TpnC25D (GEO07854p1) in Drosophila melanogaster [Q9VMT2]

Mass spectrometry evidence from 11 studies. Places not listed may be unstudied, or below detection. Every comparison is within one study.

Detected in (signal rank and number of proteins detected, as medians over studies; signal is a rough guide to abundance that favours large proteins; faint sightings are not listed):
- head  rank 260 of 5300 (3 studies, 210 to 980)
- prepupa  rank 500 of 6900 (1 study)
- whole body  rank 390 of 3100 (3 studies, 300 to 1200)
- female reproductive tract  rank 300 of 1700 (1 study)
- larva  rank 750 of 5100 (2 studies, 520 to 980)
- midgut  rank 1300 of 2400 (1 study)
- flight muscle  rank 1500 of 2200 (1 study)

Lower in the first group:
- P. entomophila infection (6 h) vs uninfected, in dissected guts of adult male Drosophila melanogaster: 1.9x (n=5)